## Nuclear cap-binding protein subunit 2 (PF3D7_0415500), Plasmodium falciparum [Q8I1T2]

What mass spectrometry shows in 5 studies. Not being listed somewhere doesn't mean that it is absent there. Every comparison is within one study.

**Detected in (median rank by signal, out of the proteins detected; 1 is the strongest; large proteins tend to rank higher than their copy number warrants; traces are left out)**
• asexual blood stage (Plasmodium falciparum with Homo sapiens) [no. 860 of 5900 (1 study)]
• cultured cells [no. 920 of 3800 (2 studies, 610 to 1200)]
• gametocytes [no. 1300 of 4300 (1 study)]
• cultured cells (Plasmodium falciparum with Homo sapiens) [no. 1300 of 2500 (1 study)]
• stage V gametocytes [no. 1500 of 2300 (1 study)]